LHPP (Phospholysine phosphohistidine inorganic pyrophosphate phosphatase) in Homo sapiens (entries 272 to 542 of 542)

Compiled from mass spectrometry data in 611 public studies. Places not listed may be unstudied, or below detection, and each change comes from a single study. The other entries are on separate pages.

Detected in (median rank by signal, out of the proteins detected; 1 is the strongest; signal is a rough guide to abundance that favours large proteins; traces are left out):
- A549-hACE2 cells (Homo sapiens with Severe acute respiratory syndrome coronavirus 2)  no. 3300 of 6700 (1 study)
- foreskin fibroblasts  no. 3500 of 7200 (1 study)
- lentoid bodies  no. 3800 of 8700 (1 study)
- cancer cell lines  no. 3400 of 6600 (1 study)
- VL-17A cells  no. 3200 of 6100 (1 study)
- ARPE-19 cells  no. 3800 of 8300 (1 study)
- MDA-MB-468 cells  no. 3000 of 5400 (4 studies, 2000 to 4800)
- kidney organoids  no. 2700 of 4200 (1 study)
- differentiated neural progenitor cells  no. 3200 of 5900 (1 study)
- H1299 cells  no. 3600 of 7500 (2 studies, 2700 to 4600)
- fibroblasts (Homo sapiens with human cytomegalovirus)  no. 3400 of 6600 (1 study)
- A549 cells  no. 3600 of 7300 (12 studies, middle half 2800 to 4800)
- A-498 cells  no. 3600 of 7400 (1 study)
- stem cell-derived cardiomyocyte aggregates  no. 2600 of 4000 (1 study)
- limbal epithelial stem cells  no. 2700 of 4100 (1 study)
- pleura  no. 3200 of 5500 (1 study)
- induced neurons  no. 3800 of 7800 (2 studies, 2600 to 4900)
- jejunal enteroids  no. 3500 of 6700 (1 study)
- aortic valve  no. 2600 of 3800 (1 study)
- U1 cells (Homo sapiens with Human immunodeficiency virus 1)  no. 3400 of 6400 (1 study)
- dermal fibroblasts  no. 3300 of 5800 (6 studies, 1300 to 3900)
- MV4-11 cells  no. 3900 of 8400 (2 studies, 3100 to 4800)
- renal proximal tubular epithelial cells (Homo sapiens with BK polyomavirus)  no. 3500 of 6400 (1 study)
- skin organoid epidermis  no. 3600 of 7100 (1 study)
- renal proximal tubular epithelial cells  no. 3500 of 6400 (1 study)
- pancreatic duct-like organoids  no. 3200 of 5200 (2 studies, 2500 to 3800)
- LS180 cells  no. 4600 of 11000 (1 study)
- LPS141 cells  no. 3600 of 6600 (1 study)
- LP-1 cells  no. 4000 of 8100 (1 study)
- 22Rv1 cells  no. 3700 of 6700 (3 studies, 3200 to 4100)
- blood platelets  no. 2900 of 4100 (1 study)
- oral squamous cell carcinoma  no. 3000 of 4600 (1 study)
- BT-20 cells  no. 3500 of 6000 (2 studies, 2000 to 5000)
- PC-3 cells  no. 4300 of 9000 (1 study)
- Huh7 cells (Homo sapiens with SARS coronavirus)  no. 3600 of 6500 (1 study)
- RPMI-8226 cells  no. 3500 of 6200 (2 studies, 2900 to 4200)
- BT-474 cells  no. 3900 of 7300 (2 studies, 3200 to 4500)
- transplanted colon organoids  no. 3100 of 4700 (1 study)
- embryonic stem cells  no. 4300 of 9000 (3 studies, 2100 to 5100)
- iPSC-derived midbrain progenitor cells  no. 3700 of 6700 (1 study)
- iPS cells  no. 3000 of 4300 (3 studies, 2100 to 5200)
- testis  no. 3500 of 5700 (1 study)
- KMS-34 cells  no. 3100 of 4700 (1 study)
- organotypic epidermis  no. 3800 of 6700 (1 study)
- Caco-2 cells (Homo sapiens with Severe acute respiratory syndrome coronavirus 2)  no. 3300 of 4900 (1 study)
- CaOV3 cells  no. 3300 of 5000 (1 study)
- microglia  no. 4000 of 7200 (1 study)
- Ewing sarcoma xenograft tumors (Homo sapiens with Mus musculus)  no. 3500 of 5600 (1 study)
- Jurkat cells  no. 4100 of 7500 (5 studies, 2300 to 5100)
- PANC-1 cells  no. 4000 of 7200 (4 studies, 3600 to 5300)
- SH-SY5Y cells  no. 4300 of 8400 (7 studies, 3200 to 5800)
- bronchial epithelial cells (Homo sapiens with Severe acute respiratory syndrome coronavirus 2)  no. 3500 of 5400 (1 study)
- iPSC-derived neurons  no. 4300 of 8100 (3 studies, 3600 to 4500)
- cancer-associated fibroblasts  no. 3900 of 6700 (2 studies, 3400 to 4500)
- midbrain organoids  no. 3800 of 6300 (1 study)
- BT-549 cells  no. 3300 of 4800 (1 study)
- SW620 cells  no. 4000 of 6800 (3 studies, 2600 to 4200)
- mesenchymal stem cells  no. 4200 of 7500 (1 study)
- iPSC-derived astrocytes  no. 4000 of 6800 (2 studies, 3400 to 4600)
- bronchial epithelial cells (Homo sapiens with Severe acute respiratory syndrome-related coronavirus)  no. 3600 of 5400 (1 study)
- HepG2 cells  no. 4400 of 8200 (8 studies, middle half 3900 to 4900)
- A549-ACE2 cells (Homo sapiens with Severe acute respiratory syndrome coronavirus 2)  no. 3900 of 6300 (1 study)
- A549 cells (Homo sapiens with Simian adenovirus Y25 with Severe acute respiratory syndrome coronavirus 2)  no. 3900 of 6400 (1 study)
- bronchial epithelial cells  no. 3600 of 5500 (1 study)
- Ramos cells  no. 4000 of 6700 (2 studies, 3700 to 4400)
- kidney tubular epithelial cells  no. 4700 of 9200 (1 study)
- GP2d cells  no. 4100 of 6700 (1 study)
- DLD-1 cells  no. 4800 of 9300 (2 studies, 3200 to 6400)
- SET-2 cells  no. 3800 of 5900 (1 study)
- induced pluripotent stem cells  no. 4400 of 7900 (11 studies, middle half 4300 to 5000)
- SW480 cells  no. 4200 of 6900 (3 studies, 2600 to 4700)
- NCI-H1568 cells  no. 4300 of 7200 (1 study)
- A549 cells (Homo sapiens with Influenza B virus)  no. 3700 of 5300 (1 study)
- iPSC-derived myoblasts  no. 3800 of 5700 (1 study)
- HEK293T cells  no. 4500 of 7800 (7 studies, 2200 to 5900)
- MDA-MB-231 cells  no. 5000 of 9300 (5 studies, 3500 to 6200)
- A549-ACE2 cells  no. 4100 of 6300 (1 study)
- MCF10A cells  no. 4700 of 8300 (2 studies, 3200 to 6200)
- Huh7 cells (Homo sapiens with MERS coronavirus)  no. 4300 of 6900 (1 study)
- induced hepatocytes  no. 4000 of 5900 (1 study)
- LM2 cells  no. 4400 of 7100 (1 study)
- QBI-293 cells  no. 4400 of 7000 (1 study)
- luminal progenitor cells  no. 4100 of 5800 (1 study)
- prostate cancer cells  no. 4800 of 8400 (2 studies, 4800 to 4900)
- SU.86.86 cells  no. 4800 of 7900 (1 study)
- MCF7 and T47D cells  no. 4600 of 7400 (1 study)
- HMC3 cells  no. 4800 of 8200 (1 study)
- BJ-5ta cells  no. 4300 of 6400 (1 study)
- OVCAR-8 cells  no. 4300 of 6300 (2 studies, 4000 to 4500)
- LNCaP cells  no. 4400 of 6600 (3 studies, 1400 to 4500)
- SK-MEL-28 cells  no. 5600 of 11000 (1 study)
- HFFF-TERT fibroblasts (Homo sapiens with human cytomegalovirus)  no. 4600 of 7300 (1 study)
- embryoid bodies  no. 4600 of 7200 (1 study)
- HEK293 cells  no. 4600 of 7300 (13 studies, middle half 4500 to 4900)
- NCI-H660 cells  no. 5400 of 9500 (1 study)
- TEX cells  no. 4500 of 6800 (1 study)
- iPSC-derived neuronal cells  no. 5000 of 7600 (1 study)
- iPSC-derived dopaminergic neurons  no. 5400 of 8800 (1 study)
- urothelial cells  no. 5000 of 7500 (1 study)
- MD55A3 cells  no. 5000 of 7700 (1 study)
- HT-29 cells  no. 5500 of 9100 (3 studies, 3900 to 6000)
- NALM-6 cells  no. 5300 of 8100 (1 study)
- Flp-In 293 cells  no. 5200 of 7700 (1 study)
- urothelial cells (Homo sapiens with BK polyomavirus)  no. 5100 of 7500 (1 study)
- iPSC-derived neural cells  no. 5400 of 8300 (1 study)
- HFFF-TERT fibroblasts (Homo sapiens with Human betaherpesvirus 5)  no. 5200 of 7800 (1 study)
- Flp-In T-REx 293 cells  no. 5400 of 8300 (1 study)
- JJN-3 cells  no. 5500 of 8400 (1 study)
- K562 cells  no. 5200 of 7600 (2 studies, 5200 to 5300)
- gastric cancer cell lines  no. 5200 of 7500 (1 study)
- valve interstitial cells  no. 5300 of 7600 (1 study)
- HUVEC  no. 5800 of 8900 (2 studies, 5700 to 5900)
- liver endothelial cells  no. 5700 of 8400 (1 study)
- 1321N1 cells  no. 6500 of 11000 (1 study)
- KYSE-270 cells  no. 5700 of 8300 (1 study)
- MIA PaCa-2 cells  no. 5900 of 8600 (1 study)
- Merkel cell carcinoma xenograft tumor (Homo sapiens with Mus musculus)  no. 6600 of 11000 (1 study)

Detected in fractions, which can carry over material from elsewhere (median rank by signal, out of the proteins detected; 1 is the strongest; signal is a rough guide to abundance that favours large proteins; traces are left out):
- hippocampus, lysis buffer extract  no. 94 of 4300 (1 study)
- hippocampus, RIPA buffer extract  no. 420 of 4200 (1 study)
- retina, lysis buffer extract  no. 600 of 4400 (1 study)
- retina, RIPA buffer extract  no. 710 of 4600 (1 study)
- white matter, extracellular vesicles  no. 880 of 3500 (1 study)
- spinal cord, synaptoneurosomes  no. 1100 of 5500 (1 study)

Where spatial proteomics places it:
- cytosol  U2OS cells, NCI-H2009 cells, HEK293 cells

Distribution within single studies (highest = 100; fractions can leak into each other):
- HCC70 cells 100, HCC1569 cells 96, HCC1937 cells 74, SK-BR-3 cells 74, down to BT-549 cells 35
- HCC1599 cells 100, SUM185PE cells 69, MDA-MB-468 cells 55, HCC1937 cells 45, down to BT-549 cells 26
- hepatocytes 100, Kupffer cells 12, hepatic stellate cells 4, liver sinusoidal endothelial cells 2
- foreskin fibroblasts 100, embryoid bodies 53, induced pluripotent stem cells 25
- embryoid bodies 100, embryonic stem cells 59, foreskin fibroblasts 52
- COG-LL-394h cells 100, COG-LL-355h cells 85, MHH-CALL-4 cells 74, RPMI-8402 cells 74, down to MHH-CALL-2 cells 18
- COR-L24 cells 100, TT cells 70, SU.86.86 cells 20, KYSE-270 cells 9
- PLC/PRF/5 cells 100, Huh7 cells 88, SNU-387 cells 52, Hep3B cells 42, down to SNU-182 cells 1
- NCI-H1975 cells 100, NCI-H2030 cells 76, MCF7 cells 70, A431 cells 67, down to BLM cells 11
- KURAMOCHI cells 100, OVSAHO cells 92, CaOV3 cells 51, SK-OV-3 cells 27, down to NIH:OVCAR-3 cells 26
- fractions of neural stem cells: cytosol 100, whole 90, nucleus 36
- MOLM-16 cells 100, NOMO-1 cells 51, K562 cells 20

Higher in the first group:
- human A431 epidermoid carcinoma cells; gefitinib (48 h) vs untreated, both with control siRNA: 1.4-fold (n=3)
- angular gyrus of human brain, sarkosyl-insoluble fraction; Alzheimer's disease vs age-matched controls: 1.6-fold (n=44)
- brain tissue from human donors; c9+FTLD-TDP vs healthy control: 1.6-fold (n=10)
- human cerebral organoids derived from stem cells; day 120 vs day 0 of differentiation: 2.3-fold (n=4)
- cerebrospinal fluid from human patients; subarachnoid hemorrhage vs control: 2.2-fold (n=4)
- normal human dermal fibroblasts cultured in vitro; conversion into adipocyte-like cells vs non-converted fibroblasts: 4-fold (n=6)
- conditioned medium of human DiFi colorectal cancer cells; 3D bioreactor vs 2D plate culture, supermeres: quantified only in Supermere 3D (n=3)
- embryoid bodies differentiated from human hi12 iPSCs vs human hi12 induced pluripotent stem cells; embryoid bodies vs iPSCs: 2-fold (n=3)
- embryoid bodies differentiated from human H9 embryonic stem cells vs human H9 embryonic stem cells; embryoid body differentiation vs undifferentiated stem cells: 1.6-fold (n=3)
- embryoid bodies differentiated from human HS980 embryonic stem cells vs human HS980 embryonic stem cells; embryoid body differentiation vs undifferentiated stem cells: 1.6-fold (n=3)
- esophageal biopsies from humans; Barrett's esophagus vs normal esophagus: 1.9-fold (n=5)
- human HEK293T cells; DMAC1 knockout vs wild type: 1.5-fold (n=3)
- human HEK293T cells; NDUFA8 knockout vs wild type: 1.9-fold (n=3)
- human HT29 colorectal cancer cells; PHD2 and GSTP1 double knockout vs control: 2-fold (n=3)
- human imBMEP-A immortalized bone marrow erythroid progenitor cells; day 7 vs day 0 of differentiation: 4.3-fold (n=8)
- proliferative early-passage human IMR90 lung fibroblasts; Inflachromene (5 days) vs untreated: 1.6-fold (n=3)
- proliferative early-passage human IMR90 lung fibroblasts; serum starvation (0.01% FBS, 1 day) vs complete medium: 2.7-fold (n=3)
- H9 human embryonic stem cells differentiating into induced neurons by NGN2 induction; day 6 vs day 0 of neuronal differentiation: 1.4-fold (n=2)
- H9 human embryonic stem cells differentiating into induced neurons by NGN2 induction; day 8 vs day 0 of neuronal differentiation: 1.6-fold (n=2)
- H9 human embryonic stem cells differentiating into induced neurons by NGN2 induction; day 10 vs day 0 of neuronal differentiation: 1.8-fold (n=2)
- H9 human embryonic stem cells differentiating into induced neurons by NGN2 induction; day 12 vs day 0 of neuronal differentiation: 1.6-fold (n=2)
- intestinal biopsies (ileum or colon) from newly diagnosed, treatment-naive patients and healthy controls; Crohn's disease vs healthy control: 1.7-fold (n=67)
- immortalized human KM155C25 skeletal muscle satellite cells; differentiation day 1 (24 h) vs proliferating myoblasts (day -1): 1.5-fold (n=3)
- immortalized human KM155C25 skeletal muscle satellite cells; differentiation day 2 (48 h) vs proliferating myoblasts (day -1): 1.6-fold (n=3)
- immortalized human KM155C25 skeletal muscle satellite cells; differentiation day 3 (72 h) vs proliferating myoblasts (day -1): 1.9-fold (n=3)
- immortalized human KM155C25 skeletal muscle satellite cells; differentiation day 4 (96 h) vs proliferating myoblasts (day -1): 2-fold (n=3)
- human MCF-7 breast cancer cells; 3T3-L1A-derived extracellular vesicles (2 µg/ml, 48 h) vs untreated: 2.1-fold (n=9)
- human MCF7 breast cancer cells; long-term estrogen-deprived (LTED) cells in their own estrogen-free medium vs parental cells in normal medium: 1.9-fold (n=3)
- human MCF7 breast cancer cells; long-term estrogen deprivation vs parental regular medium: 1.9-fold (n=3)
- human MDA-MB-231 breast cancer cells; CD44 siRNA knockdown vs control: 1.5-fold (n=3)
- human MM.1S multiple myeloma cells; E14 (1 µM, 18 h) vs DMSO: 1.6-fold (n=4)
- human OCI-Ly8 diffuse large B cell lymphoma cells; EZH2 inhibitor vs DMSO: 2-fold (n=4)
- human OCI-Ly8 diffuse large B cell lymphoma cells; DOT1L inhibitor plus EZH2 inhibitor vs DMSO: 2.7-fold (n=4)
- human high-grade serous ovarian cancer cells; MEK inhibitor (72 h) vs DMSO: 1.7-fold (n=3)
- human PANC-1 pancreatic cancer cells; RMC-7977 (168 h) vs DMSO: 1.6-fold (n=3)
- human pancreatic ductal adenocarcinoma cells; sotorasib plus JWJ-01-306 vs sotorasib alone (5 days): 2.1-fold (n=3)
- human ReNcell neural stem cells differentiated into neurons; day 3 vs day 0 of neuronal induction, 2D culture: 2-fold (n=2)
- human ReNcell neural stem cells differentiated into neurons; day 8 vs day 0 of neuronal induction, 2D culture: 3.6-fold (n=2)
- human ReNcell neural stem cells differentiated into neurons; day 18 vs day 0 of neuronal induction, 2D culture: 4.9-fold (n=2)
- human ReNcell neural stem cells differentiated into neurons; day 3 vs day 0 of neuronal induction, 3D culture: 1.8-fold (n=2); this study has 2 more such comparisons
- human SH-SY5Y neuroblastoma cells; differentiated vs undifferentiated, wild type: 2.2-fold (n=3)
- human SH-SY5Y neuroblastoma cells; differentiation for 10 days vs undifferentiated, wild type: 2.1-fold (n=3)
- skin tape strips from adults with moderate-to-severe atopic dermatitis, abrocitinib arm; abrocitinib 4 weeks vs before treatment, lesional skin: 2.2-fold (n=11)
- human SU-DHL-6 diffuse large B cell lymphoma cells; DOT1L inhibitor plus EZH2 inhibitor vs DMSO: 1.7-fold (n=4)
- human SW1222 colorectal cancer cells; acidic pH 6.4 vs pH 7.4, both in hypoxia: 1.6-fold (n=3)
- human SW620 colorectal adenocarcinoma cells vs human SW480 colorectal adenocarcinoma cells; SW620 vs SW480 cells: 1.7-fold (n=3)
- laser-microdissected grey matter of temporal cortex from human post-mortem brain; semantic dementia vs non-demented controls: 2.5-fold (n=22)
- post-mortem middle temporal lobe grey matter from human donors; early-onset Alzheimer's disease vs age-matched cognitively unimpaired younger controls: 2.5-fold (n=11)
- post-mortem middle temporal lobe grey matter from human donors; late-onset Alzheimer's disease vs age-matched cognitively unimpaired older controls: 1.6-fold (n=31)
- human U251 glioblastoma cells; 10 µM L41 (72 h) vs untreated: 1.9-fold (n=3)
- urothelial bladder cancer tissue from patients; stage T1 grade 2-3 vs stage Ta grade 1 tumours: 4.4-fold (n=6)
- urothelial bladder cancer tissue from patients; stage T2-T3 grade 3 vs stage Ta grade 1 tumours: 5.9-fold (n=6)
- human WaGa Merkel cell carcinoma cells; TA shRNA knockdown vs no knockdown, both with doxycycline for 9 days: 1.5-fold (n=3)

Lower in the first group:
- human 22Rv1 prostate cancer cells vs human RWPE-1 benign prostate epithelial cells; 22Rv1 prostate cancer cells vs benign RWPE-1 cells, both in MEM: 1.5-fold (n=3)
- human A549 cells; NS1 G184R vs NS1 G184 virus (dsRNA-binding mutant, F103/M106 background): 1.6-fold (n=6)
- primary B cells isolated from human peripheral blood and cultured; EBV infection (2 days) vs uninfected: 1.9-fold (n=3)
- primary B cells isolated from human peripheral blood and cultured; EBV infection (4 days) vs uninfected: 5.7-fold (n=3)
- primary B cells isolated from human peripheral blood and cultured; EBV infection (7 days) vs uninfected: 7.5-fold (n=3)
- primary B cells isolated from human peripheral blood and cultured; EBV infection (14 days) vs uninfected: 8.2-fold (n=3)
- primary B cells isolated from human peripheral blood and cultured; EBV infection (28 days) vs uninfected: 9.9-fold (n=3)
- human Calu-3 lung adenocarcinoma cells; ancestral SARS-CoV-2 (7 days) vs UV-inactivated ancestral virus: 1.3-fold (n=3)
- human Calu-3 lung adenocarcinoma cells; ancestral SARS-CoV-2 (7 days) vs not infected: 1.3-fold (n=3)
- human Calu-3 lung adenocarcinoma cells; alpha variant SARS-CoV-2 (7 days) vs not infected: 1.5-fold (n=3)
- brain microvessels isolated from post-mortem human cortex; development group (neonates and infants) vs children and adults: 3.5-fold (n=10)
- primary chronic lymphocytic leukemia B cells from peripheral blood of patients, cultured ex vivo; 48 h after BCR stimulation vs before stimulation: 1.5-fold (n=6)
- primary chronic lymphocytic leukemia B cells from peripheral blood of patients, cultured ex vivo; 96 h after BCR stimulation vs before stimulation: 2.2-fold (n=6)
- formalin-fixed paraffin-embedded tissue from colorectal cancer patients; primary colorectal cancer tumour vs normal colon tissue: 1.6-fold (n=16)
- colon tissue from colorectal cancer patients; colorectal cancer tumor vs adjacent normal tissue: 1.6-fold (n=45)
- colorectal adenocarcinoma tissue of colorectal cancer patients vs colonic mucosa of colorectal cancer patients; colorectal adenocarcinoma vs matched benign colonic mucosa: 1.8-fold (n=15)
- primary human coronary artery endothelial cells cultured for 7 days; 1% O2 vs 20% O2 for 7 days: quantified only in 20% O2 (n=5)
- pan-cytokeratin-positive keratinocytes laser-microdissected from FFPE skin biopsies of people; toxic epidermal necrolysis vs healthy skin: 1.8-fold (n=5)
- microdissected parenchymal regions of pancreas from pancreatic ductal adenocarcinoma patients; neoplastic parenchyma vs histologically healthy acinar parenchyma: 1.9-fold (n=9)
- human HCT116 colorectal cancer cells; BRG1 knockout after 8 months vs early time point: 2.3-fold (n=2)
- human HFF-1 foreskin fibroblasts; HCMV infection (72 h) vs mock, in wild-type cells: 2.4-fold (n=4)
- human HFFF-TERT fibroblasts; MG132 (from 2 h after infection) vs no MG132, in vaccinia virus infection at 12 h: 1.4-fold (n=3)
- human induced pluripotent stem cells 201B7 vs human dermal fibroblasts HDF1388 in culture; iPSC 201B7 vs parental dermal fibroblasts: 2.2-fold (n=3)
- laser-microdissected inner epidermis (excluding stratum corneum) of human skin biopsies; lesional vs non-lesional skin of psoriasis patients: 1.5-fold (n=8)
- laser-microdissected inner epidermis (excluding stratum corneum) of human skin biopsies; lesional psoriasis skin vs healthy control skin: 1.6-fold (n=8)
- human NGN3-inducible iPSC-derived neurons (NGN3m line) differentiated in culture; day 3 vs day 0 of doxycycline-induced NGN3 differentiation: quantified only in Day 0 (n=3)
- human NGN3-inducible iPSC-derived neurons (NGN3m line) differentiated in culture; day 5 vs day 0 of doxycycline-induced NGN3 differentiation: quantified only in Day 0 (n=3)
- human iPSC-derived (KOLF2.1J) neurons differentiated for 21 days; HSV-1 (MOI 1, 5 days) vs mock infection: 1.5-fold (n=3)
- human Ff-I01 iPSCs differentiated into hepatocyte-like cells in 2D culture; day 4 of differentiation vs day 0 iPSCs: 2.5-fold (n=2)
- human Ff-I01 iPSCs differentiated into hepatocyte-like cells in 2D culture; day 7 of differentiation vs day 0 iPSCs: 6.9-fold (n=3)
- human Ff-I01 iPSCs differentiated into hepatocyte-like cells in 2D culture; day 9 of differentiation vs day 0 iPSCs: 6.3-fold (n=3)
- human Ff-I01 iPSCs differentiated into hepatocyte-like cells in 2D culture; day 11 of differentiation vs day 0 iPSCs: 4.1-fold (n=3); this study has 2 more such comparisons
- liver tissue from patients with hepatocellular carcinoma; hepatocellular carcinoma tumor vs adjacent non-tumor tissue: 3.3-fold (n=124)
- liver tissue of hepatocellular carcinoma patients; hepatocellular carcinoma tumor vs matched adjacent non-tumor tissue: 2.8-fold (n=8)
- formalin-fixed paraffin-embedded liver tissue from patients with hepatocellular carcinoma; lymphocyte-rich hepatocellular carcinoma vs adjacent normal tissue: 1.9-fold (n=13)
- immune cell-depleted cell pellets (tumor, hepatocyte and stromal cells) from liver tissue of patients with hepatocellular carcinoma; hepatocellular carcinoma tumor vs adjacent non-tumorous liver: 2-fold (n=29)
- RIPA-soluble protein fraction of human liver tissue; severe alcohol-related hepatitis vs healthy liver: 2-fold (n=11)
- human LNCaP prostate cancer cells vs human RWPE-1 benign prostate epithelial cells; LNCaP prostate cancer cells vs benign RWPE-1 cells, both in MEM: 2.4-fold (n=3)
- early-stage non-small cell lung cancer tumours; large cell neuroendocrine carcinoma vs adenocarcinoma: 1.3-fold (n=10)
- monocyte-derived myeloid cells from healthy human blood donors vs monocytes from healthy human blood donors; M1 macrophages vs monocytes: 3-fold (n=3)
- monocyte-derived myeloid cells from healthy human blood donors vs monocytes from healthy human blood donors; M2 macrophages vs monocytes: 2.5-fold (n=3)
- cytosolic fraction of human MB135 myoblasts with inducible PABPN1 Ala16; doxycycline-induced expanded PABPN1 (Ala16) vs vehicle: 1.8-fold (n=3)
- human MCF-7 breast cancer cells FACS-sorted from 3D spheroids; co-culture with neural progenitor cells vs spheroids alone: 1.4-fold (n=4)
- primary human myotubes differentiated in culture from skeletal muscle myoblasts in serum-free medium; IGF1 supplementation vs none, day 5 of differentiation: 1.6-fold (n=4)
- primary human myotubes differentiated in culture from skeletal muscle myoblasts in serum-free medium; IGF1 supplementation vs none, day 8 of differentiation: 1.6-fold (n=4)
- primary human myotubes differentiated in culture from skeletal muscle myoblasts in serum-free medium; IGF1 supplementation vs none, day 9 of differentiation: 1.8-fold (n=4)
- primary human myotubes differentiated in culture from skeletal muscle myoblasts in serum-free medium; IGF1 supplementation vs none, day 10 of differentiation: 1.8-fold (n=4)
- primary human myotubes differentiated in culture from skeletal muscle myoblasts in serum-free medium; day 10 vs day 1 of differentiation, with IGF1: 1.9-fold (n=4)
- formalin-fixed paraffin-embedded pancreas tissue from people; acinar cell carcinoma vs normal: 1.7-fold (n=9)
- human PC3 prostate cancer cells vs human RWPE-1 benign prostate epithelial cells; PC3 prostate cancer cells vs benign RWPE-1 cells, both in MEM: 2.2-fold (n=3)
- laser-microdissected cells from formalin-fixed prostate tissue of a patient with signet ring cell carcinoma; signet ring carcinoma cells vs non-cancerous epithelial cells: 2.5-fold (n=3)
- human PSN1 pancreatic cancer cells; JNJ-64619178 plus indisulam (96 h) vs DMSO: 2.5-fold (n=8)
- human induced pluripotent stem cell-derived retinal pigment epithelium monolayers; 48 h after enzymatic dissociation vs undissociated monolayer: 1.7-fold (n=3)
- human SH-SY5Y neuroblastoma cells; retinoic acid (7 days) vs vehicle: quantified only in vehicle 7 d (n=3)
- human U251 glioblastoma cells under continuous temozolomide treatment; temozolomide for 21 days vs untreated: 2.4-fold (n=5)
- human U-2 OS osteosarcoma cells; 32 °C vs 37 °C in non-silencing control cells: 1.5-fold (n=4)
- human UM-Chor1 chordoma cells expressing Cas9; TBXT-inhibiting DARPin D4 vs control DARPin E3_5, both with non-targeting sgRNA: 3.1-fold (n=3)
- human UM-Chor1 chordoma cells expressing Cas9; TBXT-inhibiting DARPin D4 vs control DARPin E3_5, both with IGFBP3 knockout: 2-fold (n=3)

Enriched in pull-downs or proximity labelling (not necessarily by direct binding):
- primary high-grade serous ovarian cancer cells derived from patient ascites and cultured ex vivo; 3D spheres enriched for cancer stem cells vs adherent 2D culture: 1.8-fold (n=10)

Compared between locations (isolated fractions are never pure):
- Homo sapiens A549 cells; late vs early endosomes, infected without amphotericin B: 2.5-fold higher (n=3)
- Homo sapiens; primary adipocytes vs stromal vascular fraction: 1.7-fold higher (n=7)
- extracellular vesicles isolated by density gradient from postmortem brain tissue of individuals with Alzheimer's disease; density fraction 4 (endo-lysosomal-enriched EVs) vs fraction 1 (plasma membrane-enriched EVs): 1.8-fold lower (n=8)
- extracellular vesicles isolated by density gradient from postmortem brain tissue of individuals with Alzheimer's disease; density fraction 7 (mitochondria-enriched EVs) vs fraction 4 (endo-lysosomal-enriched EVs): 1.7-fold lower (n=8)
- archival FFPE triple-negative breast cancer tissue, laser-microdissected cellular neighborhoods; immune-enriched vs tumor-enriched cellular neighborhood: 1.7-fold higher (n=4)
- Homo sapiens CD4+ T cells; nucleus vs cytosol, resting cells: 5.3-fold lower (n=3)
- Homo sapiens CD4+ T cells; membrane/organelle fraction vs cytosol, resting cells: 3.1-fold lower (n=3)
- cortical brain tissue of healthy adult humans; isolated cerebral vessels vs bulk cortical tissue: 8.4-fold lower (n=4)
- conditioned medium of human DiFi colorectal cancer cells; supermeres vs extracellular vesicle pellet, 3D culture: quantified only in Supermere 3D (n=3)
- Homo sapiens; fibroblasts vs iPSCs: 3.8-fold higher (n=3)
- Homo sapiens; hepatic stellate cells vs hepatocytes: 25-fold lower (n=3)
- Homo sapiens; HepG2 cells vs PH5CH hepatocytes: 6-fold higher (n=3)
- Homo sapiens; KURAMOCHI vs NIHOVCAR3 cells: 3.9-fold higher (n=6)
- Homo sapiens; KURAMOCHI vs CAOV3 cells: 1.9-fold higher (n=6)
- Homo sapiens; liver sinusoidal endothelial cells vs hepatocytes: 48-fold lower (n=3)
- Homo sapiens; monocytes vs CD8+ T cells: 2.9-fold lower (n=4)
- human neural stem cells; nucleus vs whole cell input: 2.6-fold lower (n=4)
- human neural stem cells; nucleus vs cytosol: 2.8-fold lower (n=4)
- Homo sapiens; skull vs pelvis: 1.7-fold higher (n=15)
- Homo sapiens; whole adipose tissue vs stromal vascular fraction: 1.7-fold higher (n=7)
- laser-microdissected formalin-fixed post-mortem human brain tissue; white matter vs cortex in control brain: 2.5-fold higher (n=3)

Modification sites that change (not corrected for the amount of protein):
- Y158 phosphorylation (Q9H008): human SW620 colorectal carcinoma cells; regorafenib, selumetinib, vemurafenib and GDC-0994 combination vs vehicle: 2.2-fold higher (n=2)